Surfeit locus protein 4 homolog (Surf4) in Drosophila melanogaster

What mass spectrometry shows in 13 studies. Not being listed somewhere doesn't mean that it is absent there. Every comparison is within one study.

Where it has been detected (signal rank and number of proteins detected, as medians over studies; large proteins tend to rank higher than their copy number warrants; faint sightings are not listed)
midgut  no. 310 of 2400 (1 study)
larva  no. 1300 of 5100 (2 studies, 1200 to 1500)
male accessory gland  no. 780 of 1600 (1 study)
head  no. 1800 of 5300 (3 studies, 880 to 2800)
prepupa  no. 2000 of 6900 (1 study)
S2R+ cells  no. 2400 of 4200 (1 study)
testis  no. 3700 of 5700 (1 study)

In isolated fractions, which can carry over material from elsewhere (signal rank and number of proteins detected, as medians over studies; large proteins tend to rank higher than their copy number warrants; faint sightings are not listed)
S2 cells, lipid droplets  no. 500 of 4100 (1 study)
L2-4 cells, membranes  no. 1100 of 3900 (1 study)

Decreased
dissected guts of adult male Drosophila melanogaster | P. entomophila infection (6 h) vs uninfected | 1.7x (n=5)
dissected guts of adult male Drosophila melanogaster | P. entomophila infection (16 h) vs uninfected | 1.7x (n=5)
dissected guts of adult female Drosophila melanogaster | P. entomophila infection (16 h) vs uninfected | 2.4x (n=5)

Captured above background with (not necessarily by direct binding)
NeutrAvidin pull-downs of biotinylated proteins from fat body of Drosophila melanogaster larvae 0 h after wing imaginal disc ablation | Golgi Mgat2-TurboID vs cytosolic V5-TurboID labeling | 2.5x (n=3)
NeutrAvidin pull-downs of biotinylated proteins from fat body of non-ablated Drosophila melanogaster larvae, sampled at the 0 h time point | Golgi Mgat2-TurboID vs lacZ without TurboID | 2.4x (n=3)
NeutrAvidin pull-downs of biotinylated proteins from fat body of non-ablated Drosophila melanogaster larvae, sampled at the 6 h time point | Golgi Mgat2-TurboID vs lacZ without TurboID | 2x (n=3)